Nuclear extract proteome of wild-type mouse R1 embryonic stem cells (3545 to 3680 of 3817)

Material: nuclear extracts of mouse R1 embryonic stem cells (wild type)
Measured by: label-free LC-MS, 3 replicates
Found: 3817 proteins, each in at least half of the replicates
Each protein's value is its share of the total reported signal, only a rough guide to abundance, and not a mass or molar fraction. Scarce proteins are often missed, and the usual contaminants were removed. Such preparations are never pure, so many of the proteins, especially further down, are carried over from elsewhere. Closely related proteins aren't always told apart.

| rank | gene name | accession | protein | amount (ppm) | seen in | annotated in |
| --- | --- | --- | --- | --- | --- | --- |
| 3545 | Washc5 | Q8C2E7 | WASH complex subunit 5 | 5.5 | 3/3 | cytoplasm and cytosol |
| 3546 | Upf3b | Q3ULL6 | UPF3 regulator of nonsense transcripts homolog B (yeast) | 5.5 | 3/3 |  |
| 3547 | Spag5 | Q7TME2 | Sperm-associated antigen 5 | 5.5 | 3/3 | cytoplasm and cytoskeleton |
| 3548 | Acot7 | Q91V12 | Cytosolic acyl coenzyme A thioester hydrolase | 5.5 | 3/3 | cytoplasm and cytosol |
| 3549 | Acad11 | Q80XL6 | Acyl-CoA dehydrogenase family member 11 | 5.5 | 2/3 | peroxisome and mitochondrion |
| 3550 | Acap1 | Q8K2H4 | Arf-GAP with coiled-coil, ANK repeat and PH domain-containing protein 1 | 5.5 | 3/3 | recycling endosome membrane |
| 3551 | Glipr2 | Q9CYL5 | Golgi-associated plant pathogenesis-related protein 1 | 5.5 | 2/3 | Golgi |
| 3552 | Phyh | O35386 | Phytanoyl-CoA dioxygenase, peroxisomal | 5.5 | 3/3 | peroxisome |
| 3553 | Vps37c | Q8R105 | Vacuolar protein sorting-associated protein 37C | 5.4 | 3/3 | late endosome membrane |
| 3554 | Tollip | Q9QZ06 | Toll-interacting protein | 5.4 | 3/3 | cytoplasm and endosome |
| 3555 | Naf1 | Q3UMQ8 | H/ACA ribonucleoprotein complex non-core subunit NAF1 | 5.4 | 3/3 | cytoplasm and nucleus |
| 3556 | Ldlr | P35951 | Low-density lipoprotein receptor | 5.4 | 3/3 | cell membrane and membrane |
| 3557 | Atf7ip2 | Q3UL97 | Activating transcription factor 7-interacting protein 2 | 5.4 | 2/3 | nucleus |
| 3558 | Atp2a3 | Q64518 | Sarcoplasmic/endoplasmic reticulum calcium ATPase 3 | 5.4 | 2/3 | endoplasmic reticulum and sarcoplasmic reticulum membrane |
| 3559 | Cntnap5c | Q0V8T7 | Contactin-associated protein like 5-3 | 5.4 | 2/3 | membrane |
| 3560 | Rrp36 | Q3UFY0 | Ribosomal RNA processing protein 36 homolog | 5.4 | 3/3 | nucleus and nucleolus |
| 3561 | Alas1 | Q8VC19 | 5-aminolevulinate synthase, non-specific, mitochondrial | 5.4 | 3/3 | mitochondrion |
| 3562 | Sqle | P52019 | Squalene monooxygenase | 5.4 | 3/3 | microsome membrane and endoplasmic reticulum |
| 3563 | Alg5 | Q9DB25 | Dolichyl-phosphate beta-glucosyltransferase | 5.4 | 2/3 | endoplasmic reticulum |
| 3564 | Rpf1 | Q7TND5 | Ribosome production factor 1 | 5.4 | 3/3 | nucleus and nucleolus |
| 3565 | Wdr77 | Q99J09 | Methylosome protein WDR77 | 5.4 | 3/3 | nucleus and cytoplasm |
| 3566 | Cyrib | Q921M7 | CYFIP-related Rac1 interactor B | 5.4 | 2/3 | membrane and mitochondrion |
| 3567 | Nr2f6 | P43136 | Nuclear receptor subfamily 2 group F member 6 | 5.3 | 3/3 | nucleus |
| 3568 | Cnot8 | Q9D8X5 | CCR4-NOT transcription complex subunit 8 | 5.3 | 3/3 | cytoplasm and nucleus |
| 3569 | Ap1s1 | P61967 | AP-1 complex subunit sigma-1A | 5.3 | 3/3 | Golgi and cytoplasmic vesicle membrane |
| 3570 | Myorg | Q69ZQ1 | Myogenesis-regulating glycosidase | 5.3 | 3/3 | nucleus and endoplasmic reticulum |
| 3571 | Mtnd4 | P03911 | NADH-ubiquinone oxidoreductase chain 4 | 5.3 | 3/3 | mitochondrion |
| 3572 | Plcd3 | Q8K2J0 | 1-phosphatidylinositol 4,5-bisphosphate phosphodiesterase delta-3 | 5.3 | 3/3 | membrane and cytoplasm |
| 3573 | Nln | Q91YP2 | Neurolysin, mitochondrial | 5.3 | 3/3 | mitochondrion and cytoplasm |
| 3574 | Zbtb25 | G3UW50 | Zinc finger and BTB domain-containing protein 25 | 5.3 | 3/3 |  |
| 3575 | Dyrk1a/Dyrk1b | Q61214 | Dual specificity tyrosine-phosphorylation-regulated kinase 1A | 5.3 | 2/3 | nucleus |
| 3576 | Mecr | Q9DCS3 | Enoyl-[acyl-carrier-protein] reductase, mitochondrial | 5.2 | 2/3 | mitochondrion |
| 3577 | Ufsp2 | Q99K23 | Ufm1-specific protease 2 | 5.2 | 2/3 | endoplasmic reticulum and cytoplasm |
| 3578 | Elavl2 | B1AXZ0 | ELAV-like protein | 5.2 | 2/3 |  |
| 3579 | Zfp59 | P16373 | Zinc finger protein 59 | 5.2 | 3/3 | nucleus |
| 3580 | Map2k3 | O09110 | Dual specificity mitogen-activated protein kinase kinase 3 | 5.2 | 3/3 |  |
| 3581 | Lgmn | O89017 | Legumain | 5.2 | 2/3 | lysosome |
| 3582 | Prrc2a | Q7TSC1 | Protein PRRC2A | 5.2 | 3/3 | cytoplasm and nucleus |
| 3583 | Sars1 | P26638 | Serine--tRNA ligase, cytoplasmic | 5.2 | 3/3 | cytoplasm and nucleus |
| 3584 | Ldb1 | P70662 | LIM domain-binding protein 1 | 5.2 | 2/3 | nucleus |
| 3585 | Ranbp10 | Q6VN19 | Ran-binding protein 10 | 5.1 | 3/3 | cytoplasm and nucleus |
| 3586 | Rere | Q80TZ9 | Arginine-glutamic acid dipeptide repeats protein | 5.1 | 2/3 | nucleus and pml body |
| 3587 | Dgcr6 | O35347 | Protein DGCR6 | 5.1 | 2/3 |  |
| 3588 | Lsm14a | Q8K2F8 | Protein LSM14 homolog A | 5.1 | 2/3 | cytoplasm and p-body |
| 3589 | Mif4gd | Q3UBZ5 | MIF4G domain-containing protein | 5 | 3/3 | cytoplasm and nucleus |
| 3590 | Arhgap19 | Q8BRH3 | Rho GTPase-activating protein 19 | 5 | 3/3 |  |
| 3591 | Ccm2 | Q8K2Y9 | Cerebral cavernous malformations protein 2 homolog | 5 | 3/3 | cytoplasm |
| 3592 | Adrm1 | Q9JKV1 | Proteasomal ubiquitin receptor ADRM1 | 5 | 3/3 | cytoplasm and nucleus |
| 3593 | Ext2 | P70428 | Exostosin-2 | 5 | 3/3 | Golgi and endoplasmic reticulum |
| 3594 | Ppp2r2d | Q925E7 | Serine/threonine-protein phosphatase 2A 55 kDa regulatory subunit B delta isoform | 5 | 3/3 | cytoplasm |
| 3595 | Cdk10 | Q3UMM4 | Cyclin-dependent kinase 10 | 5 | 3/3 | cytoplasm and cytoskeleton |
| 3596 | Dock11 | A2AF47 | Dedicator of cytokinesis protein 11 | 5 | 3/3 |  |
| 3597 | Prmt7 | Q922X9 | Protein arginine N-methyltransferase 7 | 4.9 | 3/3 | cytoplasm and cytosol |
| 3598 | Tk1 | P04184 | Thymidine kinase, cytosolic | 4.9 | 3/3 | cytoplasm |
| 3599 | Aplp2 | Q06335 | Amyloid beta precursor like protein 2 | 4.9 | 2/3 | cell membrane and nucleus |
| 3600 | Gga2 | Q6P5E6 | ADP-ribosylation factor-binding protein GGA2 | 4.9 | 3/3 | Golgi and endosome membrane |
| 3601 | Myo9b | Q9QY06 | Unconventional myosin-IXb | 4.9 | 3/3 | cytoplasm and cell cortex |
| 3602 | Aprt | P08030 | Adenine phosphoribosyltransferase | 4.9 | 3/3 | cytoplasm |
| 3603 | Ltv1 | Q6NSQ7 | Protein LTV1 homolog | 4.9 | 2/3 |  |
| 3604 | Glod4 | Q9CPV4 | Glyoxalase domain-containing protein 4 | 4.9 | 3/3 | mitochondrion |
| 3605 | Rbsn | Q80Y56 | Rabenosyn-5 | 4.8 | 3/3 | cell membrane and early endosome membrane |
| 3606 | Gabpb2 | P81069 | GA-binding protein subunit beta-2 | 4.8 | 3/3 | nucleus |
| 3607 | Taok3 | Q8BYC6 | Serine/threonine-protein kinase TAO3 | 4.8 | 3/3 | cytoplasm and cell membrane |
| 3608 | Ei24 | Q61070 | Etoposide-induced protein 2.4 | 4.8 | 2/3 | nucleus and cytoplasm |
| 3609 | Fbxw11/Btrc | Q5SRY7 | F-box/WD repeat-containing protein 11 | 4.8 | 3/3 | cytoplasm and nucleus |
| 3610 | Iba57 | Q8CAK1 | Iron-sulfur cluster assembly factor IBA57, mitochondrial | 4.8 | 3/3 | mitochondrion |
| 3611 | Rida | P52760 | 2-iminobutanoate/2-iminopropanoate deaminase | 4.8 | 3/3 | cytoplasm and nucleus |
| 3612 | Zc3hav1 | Q3UPF5 | Zinc finger CCCH-type antiviral protein 1 | 4.8 | 3/3 | cytoplasm and nucleus |
| 3613 | Fan1 | Q69ZT1 | Fanconi-associated nuclease 1 | 4.8 | 2/3 | nucleus |
| 3614 | Sirt7 | Q8BKJ9 | NAD-dependent protein deacetylase sirtuin-7 | 4.8 | 3/3 | nucleus and nucleolus |
| 3615 | Slc7a6 | Q8BGK6 | Y+L amino acid transporter 2 | 4.8 | 2/3 | cell membrane |
| 3616 | Net1 | Q9Z206 | Neuroepithelial cell-transforming gene 1 protein | 4.7 | 2/3 | cytoplasm and nucleus |
| 3617 | Cdkn2a | Q64364 | Tumor suppressor ARF | 4.7 | 2/3 | nucleus and nucleolus |
| 3618 | Zcrb1 | Q9CZ96 | Zinc finger CCHC-type and RNA-binding motif-containing protein 1 | 4.7 | 3/3 | nucleus and nucleoplasm |
| 3619 | Znf431 | E9QAG8 | Zinc finger protein 431 | 4.7 | 2/3 | nucleus |
| 3620 | Arhgap8 | Q9CXP4 | Rho GTPase-activating protein 8 | 4.7 | 3/3 |  |
| 3621 | Smim12 | Q78RX3 | Small integral membrane protein 12 | 4.7 | 2/3 | membrane |
| 3622 | Tjap1 | Q9DCD5 | Tight junction-associated protein 1 | 4.7 | 2/3 | Golgi and cell junction |
| 3623 | Sall2 | Q9QX96 | Sal-like protein 2 | 4.7 | 3/3 | nucleus |
| 3624 | Stim1 | P70302 | Stromal interaction molecule 1 | 4.7 | 3/3 | cell membrane and endoplasmic reticulum |
| 3625 | Fndc3a | Q8BX90 | Fibronectin type-III domain-containing protein 3A | 4.7 | 3/3 | Golgi |
| 3626 | Polr3e | Q9CZT4 | DNA-directed RNA polymerase III subunit RPC5 | 4.6 | 3/3 | nucleus |
| 3627 | Zbtb11 | G5E8B9 | Zinc finger and BTB domain-containing protein 11 | 4.6 | 3/3 | nucleus and nucleolus |
| 3628 | Gzf1 | Q4VBD9 | GDNF-inducible zinc finger protein 1 | 4.6 | 2/3 | nucleus and cytoplasm |
| 3629 | Edc3 | Q8K2D3 | Enhancer of mRNA-decapping protein 3 | 4.6 | 3/3 | cytoplasm and p-body |
| 3630 | Vps16 | Q920Q4 | Vacuolar protein sorting-associated protein 16 homolog | 4.6 | 3/3 | late endosome membrane and lysosome |
| 3631 | Znf771 | Q8BJ90 | Zinc finger protein 771 | 4.6 | 3/3 | nucleus |
| 3632 | Trim26 | Q99PN3 | Tripartite motif-containing protein 26 | 4.6 | 3/3 | cytoplasm and nucleus |
| 3633 | Atn1 | O35126 | Atrophin-1 | 4.6 | 2/3 | cytoplasm and perinuclear region |
| 3634 | Esco1 | Q69Z69 | N-acetyltransferase ESCO1 | 4.6 | 2/3 | nucleus and chromosome |
| 3635 | Dtd2 | Q8BHA3 | D-aminoacyl-tRNA deacylase 2 | 4.6 | 2/3 | cytoplasm |
| 3636 | Golph3 | Q9CRA5 | Golgi phosphoprotein 3 | 4.6 | 2/3 | Golgi and mitochondrion |
| 3637 | Adam10 | O35598 | Disintegrin and metalloproteinase domain-containing protein 10 | 4.5 | 2/3 | cell membrane and Golgi |
| 3638 | PcgF3 | Q8BTQ0 | Polycomb group RING finger protein 3 | 4.5 | 2/3 | nucleus and nucleoplasm |
| 3639 | Phax | Q9JJT9 | Phosphorylated adapter RNA export protein | 4.5 | 2/3 | nucleus and nucleoplasm |
| 3640 | Pigu | Q8K358 | GPI-anchor transamidase component PIGU | 4.5 | 2/3 | endoplasmic reticulum |
| 3641 | S100pbp | Q9D5K4 | S100P-binding protein | 4.5 | 2/3 | nucleus |
| 3642 | Dera | Q91YP3 | Deoxyribose-phosphate aldolase | 4.5 | 2/3 | cytoplasm and cytoplasmic granule |
| 3643 | Cstb | Q62426 | Cystatin-B | 4.5 | 3/3 | cytoplasm |
| 3644 | Naxe | Q8K4Z3 | NAD(P)H-hydrate epimerase | 4.4 | 3/3 | mitochondrion and secreted |
| 3645 | Opa3 | Q505D7 | Optic atrophy 3 protein homolog | 4.4 | 2/3 | mitochondrion |
| 3646 | Glb1 | P23780 | Beta-galactosidase | 4.4 | 3/3 | lysosome |
| 3647 | Vps37b | Q8R0J7 | Vacuolar protein sorting-associated protein 37B | 4.4 | 3/3 | late endosome membrane |
| 3648 | Ndufa3 | Q9CQ91 | NADH dehydrogenase [ubiquinone] 1 alpha subcomplex subunit 3 | 4.4 | 3/3 | mitochondrion |
| 3649 | Bahcc1 | Q3UHR0 | BAH and coiled-coil domain-containing protein 1 | 4.4 | 3/3 |  |
| 3650 | Msi1 | Q61474 | RNA-binding protein Musashi homolog 1 | 4.4 | 2/3 | cytoplasm and nucleus |
| 3651 | Rtkn2 | B2RY47 | Rtkn2 protein | 4.4 | 2/3 |  |
| 3652 | Zfp105 | O88412 | Zinc finger protein 105 | 4.4 | 2/3 |  |
| 3653 | Lactb2 | Q99KR3 | Endoribonuclease LACTB2 | 4.3 | 2/3 | mitochondrion |
| 3654 | Mlx | O08609 | Max-like protein X | 4.3 | 3/3 | cytoplasm and nucleus |
| 3655 | Txndc17 | Q9CQM5 | Thioredoxin domain-containing protein 17 | 4.3 | 3/3 | cytoplasm |
| 3656 | Slc27a3 | O88561 | Long-chain fatty acid transport protein 3 | 4.3 | 2/3 | mitochondrion |
| 3657 | Ppp1r9b | Q6R891 | Neurabin-2 | 4.3 | 2/3 | cytoplasm and cytoskeleton |
| 3658 | Fbxo42 | Q6PDJ6 | F-box only protein 42 | 4.3 | 2/3 |  |
| 3659 | Pdp2 | Q504M2 | [Pyruvate dehydrogenase [acetyl-transferring]]-phosphatase 2, mitochondrial | 4.3 | 2/3 | mitochondrion |
| 3660 | Polr3c | Q9D483 | DNA-directed RNA polymerase III subunit RPC3 | 4.3 | 2/3 | nucleus |
| 3661 | Bach1 | P97302 | Transcription regulator protein BACH1 | 4.2 | 3/3 | nucleus |
| 3662 | Arhgef1 | Q61210 | Rho guanine nucleotide exchange factor 1 | 4.2 | 3/3 | cytoplasm and membrane |
| 3663 | Sugp2 | Q8CH09 | SURP and G-patch domain-containing protein 2 | 4.1 | 3/3 | nucleus |
| 3664 | Map4k4 | A0A0A6YWM8 | non-specific serine/threonine protein kinase | 4.1 | 2/3 |  |
| 3665 | Rheb | Q921J2 | GTP-binding protein Rheb | 4.1 | 3/3 | endomembrane system and lysosome |
| 3666 | Dnajc21 | E9Q8D0 | DnaJ homolog subfamily C member 21 | 4.1 | 2/3 | cytoplasm and nucleus |
| 3667 | Agap1 | Q8BXK8 | Arf-GAP with GTPase, ANK repeat and PH domain-containing protein 1 | 4.1 | 2/3 | cytoplasm |
| 3668 | Chrac1 | Q9JKP8 | Chromatin accessibility complex protein 1 | 4.1 | 2/3 | nucleus |
| 3669 | Ccdc77 | Q9CZH8 | Coiled-coil domain-containing protein 77 | 4.1 | 3/3 |  |
| 3670 | Eri3 | Q8C460 | ERI1 exoribonuclease 3 | 4.1 | 2/3 |  |
| 3671 | Rtel1 | Q0VGM9 | Regulator of telomere elongation helicase 1 | 4.1 | 3/3 | nucleus |
| 3672 | Zfp1005 | A2AU83 | Zinc finger protein 1005 | 4.1 | 2/3 |  |
| 3673 | Rfxank | Q9Z205 | DNA-binding protein RFXANK | 4 | 3/3 | cytoplasm and nucleus |
| 3674 | Anxa11 | P97384 | Annexin A11 | 4 | 2/3 | cytoplasm and melanosome |
| 3675 | mt-Nd2 | P03893 | NADH-ubiquinone oxidoreductase chain 2 | 4 | 3/3 | mitochondrion |
| 3676 | Fancm | Q8BGE5 | Fanconi anemia group M protein homolog | 4 | 3/3 | nucleus |
| 3677 | Tmf1 | B9EKI3 | TATA element modulatory factor | 4 | 2/3 | cytoplasm and nucleus |
| 3678 | Jpt1 | P97825 | Jupiter microtubule associated homolog 1 | 4 | 2/3 | nucleus and cytoplasm |
| 3679 | Mus81 | Q91ZJ0 | Structure-specific endonuclease subunit MUS81 | 4 | 3/3 | nucleus and nucleolus |
| 3680 | Tigd2 | Q0VBL1 | Tigger transposable element-derived protein 2 | 4 | 3/3 | nucleus |